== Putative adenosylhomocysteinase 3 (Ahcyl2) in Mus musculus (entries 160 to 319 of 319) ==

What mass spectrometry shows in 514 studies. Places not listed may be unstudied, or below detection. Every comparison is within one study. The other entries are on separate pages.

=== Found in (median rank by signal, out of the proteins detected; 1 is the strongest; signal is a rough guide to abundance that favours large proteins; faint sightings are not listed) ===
- cortical neurons	no. 2300 of 5200 (6 studies, 990 to 4100)
- heart left ventricle	no. 2300 of 5000 (1 study)
- immortalized macrophages	no. 1900 of 3400 (2 studies, 1200 to 2600)
- hepatocytes	no. 2800 of 7700 (2 studies, 740 to 5000)
- liver	no. 2500 of 5700 (34 studies, middle half 2000 to 3400)
- 1-cell embryo	no. 1600 of 2500 (1 study)
- mammary xenograft tumor (Homo sapiens with Mus musculus)	no. 3000 of 8100 (1 study)
- back skin	no. 2000 of 3600 (1 study)
- calvarial osteoblasts	no. 2300 of 4800 (1 study)
- cortical thymic epithelial cells	no. 1800 of 2900 (1 study)
- immortalized bone marrow-derived macrophages	no. 2200 of 4400 (3 studies, 1600 to 2400)
- B cells	no. 2800 of 6800 (2 studies, 2100 to 3500)
- macrophages	no. 2600 of 5500 (2 studies, 1300 to 3800)
- heart	no. 2400 of 4900 (3 studies, 1300 to 2500)
- tendon	no. 1900 of 3000 (2 studies, 1400 to 2400)
- colon epithelium (Mus musculus with Citrobacter rodentium)	no. 2800 of 6300 (1 study)
- saliva	no. 1800 of 2700 (1 study)
- bone marrow monocytes	no. 2200 of 4100 (1 study)
- embryonic stem cells	no. 2700 of 5700 (7 studies, 680 to 4300)
- muscle-tendon junction	no. 2100 of 3400 (1 study)
- alveolar macrophages	no. 2300 of 4000 (1 study)
- gastruloids	no. 2700 of 5500 (1 study)
- lens	no. 2000 of 3100 (2 studies, 2000 to 2100)
- MH22a cells	no. 2900 of 6300 (1 study)
- midbrain	no. 2600 of 5100 (1 study)
- NSC-34 cells	no. 3000 of 6300 (1 study)
- intestinal organoids	no. 2800 of 5300 (2 studies, 2500 to 3100)
- spinal cord stem cell cultures	no. 2700 of 4900 (1 study)
- blastocyst	no. 2600 of 4400 (3 studies, 2400 to 2700)
- Neuro-2a cells	no. 3300 of 6900 (3 studies, 1500 to 4800)
- quadriceps muscle	no. 2700 of 4700 (2 studies, 2100 to 3300)
- glomeruli	no. 3900 of 9700 (1 study)
- thoracic aorta	no. 3600 of 7900 (1 study)
- fibroblasts	no. 3600 of 7900 (1 study)
- preosteoclasts	no. 3000 of 5600 (1 study)
- podocytes	no. 3100 of 5500 (2 studies, 1000 to 5100)
- gastrocnemius muscle	no. 2500 of 3800 (2 studies, 2200 to 2800)
- ovary	no. 3500 of 6900 (2 studies, 3400 to 3500)
- hematopoietic progenitor cells	no. 3400 of 6600 (1 study)
- skin fibroblasts	no. 3100 of 5400 (1 study)
- spleen	no. 3600 of 7000 (8 studies, middle half 2000 to 3700)
- IMG microglial cells	no. 3900 of 7700 (2 studies, 3400 to 4400)
- natural killer cells	no. 3100 of 4600 (1 study)
- Ba/F3 cells	no. 3300 of 5300 (2 studies, 3000 to 3700)
- embryonic fibroblasts	no. 3800 of 6900 (8 studies, middle half 3200 to 4200)
- blood myeloid cells	no. 3700 of 6000 (1 study)
- right atrium	no. 3600 of 5500 (1 study)
- right ventricle	no. 3500 of 5100 (1 study)
- cardiomyocytes	no. 3700 of 5800 (2 studies, 3400 to 4000)
- Hepa 1-6 cells	no. 4400 of 7800 (1 study)
- liver sinusoidal endothelial cells	no. 4000 of 6500 (1 study)
- ML-1 cells	no. 4400 of 7100 (1 study)
- E0771 cells	no. 4000 of 6000 (1 study)
- blood progenitor cells	no. 4900 of 8300 (1 study)
- embryo head	no. 4800 of 7400 (1 study)
- hepatoma cells	no. 5300 of 8600 (1 study)
- anterior presomitic mesoderm	no. 5100 of 7500 (1 study)
- B16-F10 cells	no. 5100 of 7400 (1 study)
- MIN6 cells	no. 5400 of 8300 (1 study)
- posterior presomitic mesoderm	no. 5100 of 7400 (1 study)

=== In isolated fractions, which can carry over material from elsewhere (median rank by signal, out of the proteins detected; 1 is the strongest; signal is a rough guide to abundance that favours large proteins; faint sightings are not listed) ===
- cultured cancer cell lines, extracellular vesicles	no. 180 of 1400 (1 study)
- striatum, synaptosomes	no. 430 of 7800 (1 study)
- small intestine, extracellular vesicles	no. 170 of 900 (1 study)
- dental epithelium, cytoplasm	no. 180 of 790 (1 study)
- E0771 LM2 cells, plasma membrane	no. 410 of 3300 (1 study)
- cerebellum, synaptic membranes	no. 440 of 3000 (1 study)
- inferior colliculus, synaptosome-enriched P2 fraction	no. 700 of 4700 (1 study)
- bone marrow-derived macrophages, phagosomes	no. 500 of 2100 (1 study)
- kidney, nuclear extract	no. 940 of 7200 (1 study)
- lung, extracellular vesicles	no. 740 of 3600 (1 study)
- bone marrow-derived dendritic cells, phagosomes	no. 610 of 2300 (1 study)
- hippocampus, synaptosomes	no. 910 of 4900 (4 studies, 810 to 1400)
- intestinal organoids, mitochondria	no. 700 of 2700 (1 study)
- bone marrow, membranes	no. 1300 of 8900 (1 study)
- brain, membranes	no. 860 of 3900 (3 studies, 770 to 950)
- GT1-7 cells, mitochondria	no. 810 of 3400 (1 study)
- hippocampus, cytosol	no. 1200 of 7800 (1 study)
- bone marrow, cytoplasm	no. 1200 of 7300 (1 study)
- cerebral cortex, synaptosomes	no. 1300 of 8100 (1 study)
- synaptosomes	no. 810 of 3000 (1 study)
- gonadal white adipocytes, culture medium	no. 1400 of 6900 (1 study)
- lung, nuclear extract	no. 1500 of 7400 (1 study)
- brain and spinal cord, myelin	no. 1200 of 4400 (1 study)
- retina, membranes	no. 1300 of 4200 (1 study)
- gastrocnemius muscle, soluble fraction	no. 1300 of 4300 (1 study)
- cerebral cortex, synaptoneurosomes	no. 1900 of 8600 (1 study)
- cerebral cortex, cytosol	no. 2000 of 8200 (1 study)

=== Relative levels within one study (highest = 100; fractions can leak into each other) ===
- podocytes 100, mesangial cells 50, glomerular endothelial cells 48
- kidney 100, brain 84, liver 34
- kidney 100, thymus 54, lung 45, spleen 39
- 4-cell embryo 100, late 2-cell embryo 100, 8-cell embryo 96, late 1-cell embryo 93, down to blastocyst 47
- BV-2 cells 100, cultured microglia 75, microglia 44
- kidney 100, brain 96, liver 28
- brain 100, large intestine 44, kidney 38, gonadal adipose tissue 29, down to heart 6
- dorsal spinal cord 100, sciatic nerve 54, dorsal root ganglion 23, paw skin 17
- fractions of neural stem cells: whole 100, cytosol 81, nucleus 24
- cerebellum 100, septum 95, tectum 90, striatum 73, down to frontal cortex 39

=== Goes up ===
- splenic CD23+ B cells from mice, purified and stimulated in vitro | TLR9 ligand added vs none, in wild-type B cells stimulated with anti-IgM and anti-CD40 | 1.5-fold (n=4)
- splenic CD23+ B cells from mice, purified and stimulated in vitro | TLR9 ligand added vs none, in Rock1 knockout B cells stimulated with anti-IgM and anti-CD40 | 1.6-fold (n=4)
- single pre-implantation mouse embryos | mTOR inhibitor (5 days) vs normal E4.5 | 1.7-fold (n=4)
- brain of C57BL/6J mice | 4 weeks vs 1 week of age | 2.6-fold (n=9)
- immortalized mouse embryonic fibroblasts | Clpp knockout plus Lonp1 knockdown vs control | 1.6-fold (n=3)
- mouse E14Tg2a embryonic stem cells | PD0325901 only (CHIR99021 withdrawn) for 3 days vs 2iL | 2.1-fold (n=3)
- mouse EPP2 pancreatic cancer cells with doxycycline-induced Cas9 | Ctu1 knockout vs control, both with 50 nM rapamycin | 1.5-fold (n=5)
- mouse EPP2 pancreatic cancer cells with doxycycline-induced Cas9 | Elp3 knockout vs control, both with 50 nM rapamycin | 1.8-fold (n=5)
- mini-gut organoids grown from mouse Lgr5+ intestinal stem cells in Matrigel | differentiated enterocyte-like state (Wnt inhibition with IWP-2) vs crypt-like state (Wnt stimulation with CHIR99021) | 3.6-fold (n=3)
- mini-gut organoids grown in Matrigel from mouse Lgr5+ intestinal stem cells | differentiated (Wnt inhibition, IWP-2) vs crypt-like (Wnt stimulation, CHIR99021) | 3.7-fold (n=3)
- kidney of C57BL/6J mice | 4 weeks vs 1 week of age | 2.7-fold (n=10)
- Lin-negative leukemia stem cells sorted from spleens of leukemic mice | Slc6a6 (TauT) knockout vs wild type | 1.6-fold (n=5)
- quiescent primary lung fibroblasts from mice, grown to confluence in culture | 450 mOsm/l medium vs 350 mOsm/l control, both at 37 °C | 1.4-fold (n=2)
- allograft tumors of mouse melanoma cells grown in C57BL/6 mice | Ndufs4 knockout vs non-targeting control | 1.3-fold (n=4)
- primary hepatocytes isolated from liver of adult male C57BL/6NTac mice and 2D-cultured vs liver of adult male C57BL/6NTac mice | 24 h 2D culture of primary hepatocytes vs whole liver | 1.9-fold (n=8)
- mouse RAW264.7 macrophage cell line | IFN-γ and LPS (24 h) vs untreated | 5.7-fold (n=3, technical repeats)

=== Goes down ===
- blastocysts from C57BL/6J female x PWK/PhJ male mice, cultured in vitro from 8-cell embryos vs full-grown oocytes of C57BL/6J female mice | blastocyst vs full-grown oocyte | 5-fold (n=2)
- blood plasma of UM-HET3 mice | rapamycin vs control | 1.9-fold (n=26)
- brown adipose tissue of mice | 12 weeks high-fat diet vs chow diet, in wild type | 1.5-fold (n=4)
- primary CD4+ T cells from mice transduced with an empty vector | CD3/CD28 activation for 24 h vs non-stimulated, empty vector | 1.7-fold (n=4)
- primary CD4+ T cells from mice transduced with an empty vector | CD3/CD28 activation for 48 h vs non-stimulated, empty vector | 2-fold (n=4)
- cochleae of male BALB/c mice vs cochleae of adult male BALB/c mice | neonatal vs normal-hearing adult | 3.2-fold (n=3)
- EpCAM+ colonic epithelial cells sorted from distal colon of C57BL/6 mice | wild-type C. rodentium-attached cells (6 dpi) vs uninfected | 2.4-fold (n=3)
- EpCAM+ colonic epithelial cells sorted from distal colon of C57BL/6 mice | CRM12 C. rodentium-attached cells (6 dpi) vs uninfected | 1.9-fold (n=3)
- epididymal visceral white adipose tissue of mice | 8 weeks high-fat diet vs 8 weeks regular chow | 5.9-fold (n=5)
- epididymal visceral white adipose tissue of mice | 4 weeks high-fat diet then 4 weeks chow vs 8 weeks regular chow | 3.6-fold (n=5)
- immortalized bone-marrow-derived macrophages from mice | transfected Kdo2-lipid A (1 ng/mL, 24 h) vs untreated | 1.8-fold (n=3)
- immortalized bone-marrow-derived macrophages from mice | Pam3CSK4 priming then transfected Kdo2-lipid A vs untreated | 2-fold (n=3)
- immortalized bone-marrow-derived macrophages from mice | Pam3CSK4 priming then transfected lipid IVa vs untreated | 2-fold (n=3)
- immortalized mouse macrophages (wild type) | LPS (6 h) vs untreated | 1.8-fold (n=3)
- immortalized mouse macrophages (wild type) | LPS (24 h) vs untreated | 1.8-fold (n=3)
- immortalized mouse macrophages with CRISPR MARCKS knockout | LPS (6 h) vs untreated, in MARCKS knockout cells | 2-fold (n=3)
- immortalized mouse macrophages with CRISPR MARCKS knockout | LPS (24 h) vs untreated, in MARCKS knockout cells | 1.9-fold (n=3)
- intestinal epithelial cells isolated from the colon of mice | wild-type Citrobacter rodentium infection vs uninfected | 1.3-fold (n=2)
- kidney of adult mice | unilateral ureteral obstruction vs sham operation | 2.7-fold (n=5)
- liver of male C57BL/6 mice | CCl4 vs olive oil control | 1.5-fold (n=3)
- liver of adult male CD2F1 mice | C26 tumour-bearing cachexia vs PBS control, both vehicle-treated | 1.6-fold (n=4)
- lung of adult male C57BL/6 mice | LPS vs saline control | 1.5-fold (n=3)
- lung tissue of mice | bleomycin vs saline, in Vcan heterozygous mice | 2.7-fold (n=3)
- quiescent primary lung fibroblasts from mice, grown to confluence in culture | 32 °C vs 37 °C, both in 350 mOsm/l medium | 1.4-fold (n=2)

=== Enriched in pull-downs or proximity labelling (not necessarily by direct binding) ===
- streptavidin pull-downs from mouse cells expressing ectromelia virus C15 protein constructs | C15-TurboID proximity labeling vs 802-TurboID control | 2-fold (n=5)
- streptavidin pull-downs from ventral midbrain of adult mice with APEX2 expressed in dopaminergic neurons | APEX2 labeling vs APEX2-negative control | 4.4-fold (n=4)

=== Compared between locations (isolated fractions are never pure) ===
- extracellular vesicles from mouse 4T1 breast cancer cells | MoVes vs small EVs | 3.1-fold lower (n=3)
- extracellular vesicles from mouse 4T1 breast cancer cells | MoVes vs large EVs | 3.2-fold lower (n=3)
- Mus musculus synaptic membranes | cerebellum vs hippocampus, males | 2.2-fold higher (n=4)
- Mus musculus | cerebellum vs frontal cortex | 2.5-fold higher (n=8)
- Mus musculus | GFP-positive interneurons vs GFP-negative cells, both from sham mice | 3.3-fold lower (n=6)
- Mus musculus | GFP-positive interneurons vs GFP-negative cells, both sham | 1.7-fold lower (n=6)
- Mus musculus | dorsal spinal cord vs dorsal root ganglia | 4.3-fold higher (n=6)
- Mus musculus nuclear extract | kidney vs liver, ZT4 | 4.5-fold higher (n=3)
- Mus musculus nuclear extract | kidney vs liver, ZT7 | 2.5-fold higher (n=3)
- Mus musculus nuclear extract | kidney vs liver, ZT10 | 4.5-fold higher (n=3)
- Mus musculus | liver vs brain | 2.5-fold lower (n=2)
- Mus musculus | liver vs brain | 3.5-fold lower (n=2)
- Mus musculus | lung vs kidney | 2.4-fold lower (n=3)
- mouse neural stem cells | nucleus vs whole cell input | 4.1-fold lower (n=4)
- mouse neural stem cells | nucleus vs cytosol | 3.4-fold lower (n=4)
- Mus musculus | pDC vs cDC1 | 1.7-fold lower (n=4)
- Mus musculus | podocytes vs endothelial cells | 1.7-fold higher (n=5)
- Mus musculus T-cell blasts | exosomes vs parental cell lysate | 4.2-fold higher (n=3)

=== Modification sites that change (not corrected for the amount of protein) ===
- S109 phosphorylation (Q68FL4): mouse 3T3-L1 adipocytes differentiated in culture | insulin (100 nM, 10 min) vs no insulin, in control cells | 3.1-fold higher (n=6)
- Y158 phosphorylation (Q68FL4): mouse 3T3-L1 adipocytes differentiated in culture | insulin (100 nM, 10 min) vs no insulin, in antimycin A-treated cells | 7.7-fold higher (n=4)
- Y164 phosphorylation (Q68FL4): mouse 3T3-L1 adipocytes differentiated in culture | dexamethasone vs untreated, both insulin-stimulated | 2.5-fold higher (n=4)